Danio rerio pcbp3, Poly(RC)-binding protein 3 isoform X1

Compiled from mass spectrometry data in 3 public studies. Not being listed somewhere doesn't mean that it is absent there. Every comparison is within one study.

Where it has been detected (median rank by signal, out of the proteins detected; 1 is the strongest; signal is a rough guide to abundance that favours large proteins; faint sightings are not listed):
embryo: rank 1100 of 7700 (1 study)
eye: rank 1000 of 2700 (1 study)
liver: rank 1500 of 5200 (1 study)